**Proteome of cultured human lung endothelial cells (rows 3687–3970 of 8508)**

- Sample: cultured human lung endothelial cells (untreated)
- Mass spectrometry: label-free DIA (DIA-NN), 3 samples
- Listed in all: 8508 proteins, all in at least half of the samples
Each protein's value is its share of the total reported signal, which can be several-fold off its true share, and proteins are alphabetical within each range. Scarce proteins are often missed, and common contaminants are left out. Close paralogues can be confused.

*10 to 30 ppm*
AATF (Protein AATF); ABCC4 (ATP-binding cassette sub-family C member 4); ACAD8 (Isobutyryl-CoA dehydrogenase, mitochondrial); ACSS2 (Acetyl-coenzyme A synthetase, cytoplasmic); ACY1 (Aminoacylase-1); ADGRF5 (Adhesion G protein-coupled receptor F5); AGA (N(4)-(beta-N-acetylglucosaminyl)-L-asparaginase); AGO1 (Protein argonaute-1); AMFR (E3 ubiquitin-protein ligase AMFR); ANKS1A (Ankyrin repeat and SAM domain-containing protein 1A); ANKZF1 (tRNA endonuclease ANKZF1); APOBEC3C (DNA dC->dU-editing enzyme APOBEC-3C); AQR (RNA helicase aquarius); ARB2A (Cotranscriptional regulator ARB2A); ARHGAP31 (Rho GTPase-activating protein 31); ARL2BP (ADP-ribosylation factor-like protein 2-binding protein); ARMC6 (Armadillo repeat-containing protein 6); ARMC8 (Armadillo repeat-containing protein 8); ARVCF (Splicing regulator ARVCF); ASAP2 (Arf-GAP with SH3 domain, ANK repeat and PH domain-containing protein 2); ASH2L (Set1/Ash2 histone methyltransferase complex subunit ASH2); ATL2 (Atlastin-2); B4GALT7 (Beta-1,4-galactosyltransferase 7); BACC1 (BPTF-associated chromatin complex component 1).
BAZ1A (Bromodomain adjacent to zinc finger domain protein 1A); BCS1L (Mitochondrial chaperone BCS1); BET1 (BET1 homolog); BIRC6 (Dual E2 ubiquitin-conjugating enzyme/E3 ubiquitin-protein ligase BIRC6); BORCS5 (BLOC-1-related complex subunit 5); C1D (Nuclear nucleic acid-binding protein C1D); C1orf52 (UPF0690 protein C1orf52); CAMK1 (Calcium/calmodulin-dependent protein kinase type 1); CAPN15 (Calpain-15); CASP1 (Caspase-1); CCDC9 (Coiled-coil domain-containing protein 9); CCND1 (G1/S-specific cyclin-D1); CD46 (Membrane cofactor protein); CD82 (CD82 antigen); CDC42BPA (Serine/threonine-protein kinase MRCK alpha); CDK4 (Cyclin-dependent kinase 4); CERT1 (Ceramide transfer protein); CHAMP1 (Chromosome alignment-maintaining phosphoprotein 1); CHCHD1 (Small ribosomal subunit protein mS37); CHCHD4 (Mitochondrial intermembrane space import and assembly protein 40); CHD2 (Chromodomain-helicase-DNA-binding protein 2); CLN6 (Ceroid-lipofuscinosis neuronal protein 6); CNOT10 (CCR4-NOT transcription complex subunit 10); COA7 (Cytochrome c oxidase assembly factor 7).
COBLL1 (Cordon-bleu protein-like 1); COG1 (Conserved oligomeric Golgi complex subunit 1); COLEC12 (Collectin-12); CPSF4 (Cleavage and polyadenylation specificity factor subunit 4); CRYZL1 (Quinone oxidoreductase-like protein 1); CSNK1D/CSNK1E (Casein kinase I isoform delta); CSNK1E (Casein kinase I isoform epsilon); CTR9 (RNA polymerase-associated protein CTR9 homolog); DCAF13 (DDB1- and CUL4-associated factor 13); DCBLD1 (Discoidin, CUB and LCCL domain-containing protein 1); DCUN1D1 (DCN1-like protein 1); DCUN1D3 (DCN1-like protein 3); DDR2 (Discoidin domain-containing receptor 2); DDX19B (ATP-dependent RNA helicase DDX19B); DDX50 (ATP-dependent RNA helicase DDX50); DDX52 (Probable ATP-dependent RNA helicase DDX52); DENND4C (DENN domain-containing protein 4C); DHX36 (ATP-dependent DNA/RNA helicase DHX36); DHX38 (Pre-mRNA-splicing factor ATP-dependent RNA helicase PRP16); DLGAP4 (Disks large-associated protein 4); DOCK10 (Dedicator of cytokinesis protein 10); DUS3L (tRNA-dihydrouridine(47) synthase [NAD(P)(+)]-like); EIF1 (Eukaryotic translation initiation factor 1); EIF2D (Eukaryotic translation initiation factor 2D).
EIF4EBP1 (Eukaryotic translation initiation factor 4E-binding protein 1); EMILIN1 (EMILIN-1); EPHB2 (Ephrin type-B receptor 2); ERGIC2 (Endoplasmic reticulum-Golgi intermediate compartment protein 2); EXOG (Nuclease EXOG, mitochondrial); EXOSC7 (Exosome complex component RRP42); EXOSC9 (Exosome complex component RRP45); F13A1 (Coagulation factor XIII A chain); FDX1 (Adrenodoxin, mitochondrial); FKBP1B (Peptidyl-prolyl cis-trans isomerase FKBP1B); FLYWCH2 (FLYWCH family member 2); FMC1 (Protein FMC1 homolog); FYN (Tyrosine-protein kinase Fyn); GALK2 (N-acetylgalactosamine kinase); GASK1B (Golgi-associated kinase 1B); GCC1 (GRIP and coiled-coil domain-containing protein 1); GCLC (Glutamate--cysteine ligase catalytic subunit); GET1 (Guided entry of tail-anchored proteins factor 1); GGA1 (ADP-ribosylation factor-binding protein GGA1); GGPS1 (Geranylgeranyl pyrophosphate synthase); GID8 (Glucose-induced degradation protein 8 homolog); GIT2 (ARF GTPase-activating protein GIT2); GNAI1 (Guanine nucleotide-binding protein G(i) subunit alpha-1); GNL3L (Guanine nucleotide-binding protein-like 3-like protein).
GOLM1 (Golgi membrane protein 1); GOLM2 (Protein GOLM2); GOLPH3 (Golgi phosphoprotein 3); GON7 (EKC/KEOPS complex subunit GON7); GOPC (Golgi-associated PDZ and coiled-coil motif-containing protein); GPAA1 (GPI-anchor transamidase component GPAA1); GRAP (GRB2-related adapter protein); GSK3A (Glycogen synthase kinase-3 alpha); GTF2A1 (Transcription initiation factor IIA subunit 1); H1-1 (Histone H1.1); HACL1 (2-hydroxyacyl-CoA lyase 1); HAX1 (HCLS1-associated protein X-1); HBS1L (HBS1-like protein); HEG1 (Protein HEG homolog 1); HID1 (Protein HID1); HMBS (Porphobilinogen deaminase); IFIT5 (Interferon-induced protein with tetratricopeptide repeats 5); IMP3 (U3 small nucleolar ribonucleoprotein protein IMP3); INPP5F (Phosphatidylinositide phosphatase SAC2); IPO8 (Importin-8); IREB2 (Iron-responsive element-binding protein 2); ITSN2 (Intersectin-2); KCTD16 (BTB/POZ domain-containing protein KCTD16); KDM1A (Lysine-specific histone demethylase 1A).
KHDRBS3 (KH domain-containing, RNA-binding, signal transduction-associated protein 3); KIDINS220 (Kinase D-interacting substrate of 220 kDa); KLHL4 (Kelch-like protein 4); LCLAT1 (Lysocardiolipin acyltransferase 1); LEMD3 (Inner nuclear membrane protein Man1); LOX (Protein-lysine 6-oxidase); LRP10 (Low-density lipoprotein receptor-related protein 10); LRRC20 (Leucine-rich repeat-containing protein 20); LSG1 (Large subunit GTPase 1 homolog); LSM14B (Protein LSM14 homolog B); LSM5 (U6 snRNA-associated Sm-like protein LSm5); MAIP1 (m-AAA protease-interacting protein 1, mitochondrial); MAP3K3 (Mitogen-activated protein kinase kinase kinase 3); MAP4K2 (Mitogen-activated protein kinase kinase kinase kinase 2); MAPK8 (Mitogen-activated protein kinase 8); MAPRE3 (Microtubule-associated protein RP/EB family member 3); MFAP1 (Microfibrillar-associated protein 1); MFF (Mitochondrial fission factor); MINK1 (Misshapen-like kinase 1); MLLT11 (Protein AF1q); MON2 (Protein MON2 homolog); MRPL2 (Large ribosomal subunit protein uL2m); MRPL20 (Large ribosomal subunit protein bL20m); MRPL30 (Large ribosomal subunit protein uL30m).
MRPL35 (Large ribosomal subunit protein bL35m); MRPS31 (Small ribosomal subunit protein mS31); MSH2 (DNA mismatch repair protein Msh2); MSI2 (RNA-binding protein Musashi homolog 2); NAA20 (N-alpha-acetyltransferase 20); NAA35 (N-alpha-acetyltransferase 35, NatC auxiliary subunit); NAGPA (N-acetylglucosamine-1-phosphodiester alpha-N-acetylglucosaminidase); NAV1 (Neuron navigator 1); NCAPH (Condensin complex subunit 2); NCK2 (Cytoplasmic protein NCK2); NCOA6 (Nuclear receptor coactivator 6); NDUFAF3 (NADH dehydrogenase [ubiquinone] 1 alpha subcomplex assembly factor 3); NECAP1 (Adaptin ear-binding coat-associated protein 1); NELFA (Negative elongation factor A); NF2 (Merlin); NFAT5 (Nuclear factor of activated T-cells 5); NFKBIA (NF-kappa-B inhibitor alpha); NFYB (Nuclear transcription factor Y subunit beta); NIFK (MKI67 FHA domain-interacting nucleolar phosphoprotein); NME7 (Nucleoside diphosphate kinase homolog 7); NOL11 (Nucleolar protein 11); NOLC1 (Nucleolar and coiled-body phosphoprotein 1); NQO2 (Ribosyldihydronicotinamide dehydrogenase [quinone]); NRBP2 (Nuclear receptor-binding protein 2).
NUP37 (Nucleoporin Nup37); PACS2 (Phosphofurin acidic cluster sorting protein 2); PALS2 (Protein PALS2); PDGFB (Platelet-derived growth factor subunit B); PDP1 ([Pyruvate dehydrogenase [acetyl-transferring]]-phosphatase 1, mitochondrial); PELO (Protein pelota homolog); PHAF1 (Phagosome assembly factor 1); PHF6 (PHD finger protein 6); PIK3R4 (Phosphoinositide 3-kinase regulatory subunit 4); PIP4P1 (Type 1 phosphatidylinositol 4,5-bisphosphate 4-phosphatase); PLGRKT (Plasminogen receptor (KT)); PLRG1 (Pleiotropic regulator 1); PLXNB2 (Plexin-B2); PNO1 (RNA-binding protein PNO1); POLR2G (DNA-directed RNA polymerase II subunit RPB7); PPAN (Suppressor of SWI4 1 homolog); PPAT (Amidophosphoribosyltransferase); PPIL3 (Peptidyl-prolyl cis-trans isomerase-like 3); PPIP5K2 (Inositol hexakisphosphate and diphosphoinositol-pentakisphosphate kinase 2); PPP1R10 (Serine/threonine-protein phosphatase 1 regulatory subunit 10); PPP4R2 (Serine/threonine-protein phosphatase 4 regulatory subunit 2); PREB (Guanine nucleotide-exchange factor SEC12); PRKAB1 (5'-AMP-activated protein kinase subunit beta-1); PRNP (Major prion protein).
PRPS1 (Ribose-phosphate pyrophosphokinase 1); PRPSAP2 (Phosphoribosyl pyrophosphate synthase-associated protein 2); PTBP3 (Polypyrimidine tract-binding protein 3); PYCR3 (Pyrroline-5-carboxylate reductase 3); QTRT2 (Queuine tRNA-ribosyltransferase accessory subunit 2); RAD17 (Cell cycle checkpoint protein RAD17); RAMAC (RNA guanine-N7 methyltransferase activating subunit); RBCK1 (RanBP-type and C3HC4-type zinc finger-containing protein 1); RBM27 (RNA-binding protein 27); RBM28 (RNA-binding protein 28); RFC2 (Replication factor C subunit 2); RFC5 (Replication factor C subunit 5); RILPL1 (RILP-like protein 1); RING1 (E3 ubiquitin-protein ligase RING1); RNF149 (E3 ubiquitin-protein ligase RNF149); RNGTT (mRNA-capping enzyme); ROBO4 (Roundabout homolog 4); RPAP3 (RNA polymerase II-associated protein 3); RPIA (Ribose-5-phosphate isomerase); RPP38 (Ribonuclease P protein subunit p38); RPRD1A (Regulation of nuclear pre-mRNA domain-containing protein 1A); RPTOR (Regulatory-associated protein of mTOR); RRP15 (RRP15-like protein); RWDD4 (RWD domain-containing protein 4).
SCOC (Short coiled-coil protein); SDF2 (Stromal cell-derived factor 2); SEC23B (Protein transport protein Sec23B); SELENBP1 (Methanethiol oxidase); SGTB (Small glutamine-rich tetratricopeptide repeat-containing protein beta); SH2D3C (SH2 domain-containing protein 3C); SHE (SH2 domain-containing adapter protein E); SHPK (Sedoheptulokinase); SIPA1L3 (Signal-induced proliferation-associated 1-like protein 3); SLC11A2 (Natural resistance-associated macrophage protein 2); SLC38A10 (Solute carrier family 38 member 10); SLC49A4 (Solute carrier family 49 member 4); SLC52A2 (Solute carrier family 52, riboflavin transporter, member 2); SMARCE1 (SWI/SNF-related matrix-associated actin-dependent regulator of chromatin subfamily E member 1); SMG1 (Serine/threonine-protein kinase SMG1); SMG8 (Nonsense-mediated mRNA decay factor SMG8); SMG9 (Nonsense-mediated mRNA decay factor SMG9); SRRM1 (Serine/arginine repetitive matrix protein 1); STAT2 (Signal transducer and activator of transcription 2); STAT5B (Signal transducer and activator of transcription 5B); STRADA (STE20-related kinase adapter protein alpha); STX6 (Syntaxin-6); SUN1 (SUN domain-containing protein 1); SUPT5H (Transcription elongation factor SPT5).
SURF6 (Surfeit locus protein 6); SUSD5 (Sushi domain-containing protein 5); SVIP (Small VCP/p97-interacting protein); TACO1 (Translational activator of cytochrome c oxidase 1); TBC1D10B (TBC1 domain family member 10B); TBC1D24 (TBC1 domain family member 24); TBC1D5 (TBC1 domain family member 5); TBCC (Tubulin-specific chaperone C); TCAF1 (TRPM8 channel-associated factor 1); TCEAL4 (Transcription elongation factor A protein-like 4); TCF12 (Transcription factor 12); TFE3 (Transcription factor E3); THOC5 (THO complex subunit 5); TMEM192 (Transmembrane protein 192); TNFAIP8L3 (Tumor necrosis factor alpha-induced protein 8-like protein 3); TOR1AIP2 (Torsin-1A-interacting protein 2); TOR1B (Torsin-1B); TRIM26 (Tripartite motif-containing protein 26); TRIM33 (E3 ubiquitin-protein ligase TRIM33); TRIM4 (E3 ubiquitin-protein ligase TRIM4); TRIM5 (Tripartite motif-containing protein 5); TTC21B (Tetratricopeptide repeat protein 21B); TTC28 (Tetratricopeptide repeat protein 28); TTI1 (TELO2-interacting protein 1 homolog).
TUBGCP6 (Gamma-tubulin complex component 6); TYMS (Thymidylate synthase); UBE3A (Ubiquitin-protein ligase E3A); UBXN6 (UBX domain-containing protein 6); UHRF1 (E3 ubiquitin-protein ligase UHRF1); USP24 (Ubiquitin carboxyl-terminal hydrolase 24); UTP18 (U3 small nucleolar RNA-associated protein 18 homolog); UVRAG (UV radiation resistance-associated gene protein); VCPIP1 (Deubiquitinating protein VCPIP1); VIPAS39 (Spermatogenesis-defective protein 39 homolog); VPS33B (Vacuolar protein sorting-associated protein 33B); VPS39 (Vam6/Vps39-like protein); VPS45 (Vacuolar protein sorting-associated protein 45); VPS53 (Vacuolar protein sorting-associated protein 53 homolog); VPS8 (Vacuolar protein sorting-associated protein 8 homolog); WDR70 (WD repeat-containing protein 70); WDR75 (WD repeat-containing protein 75); ZC3H7B (Zinc finger CCCH domain-containing protein 7B); ZCCHC8 (Zinc finger CCHC domain-containing protein 8); ZNF346 (Zinc finger protein 346).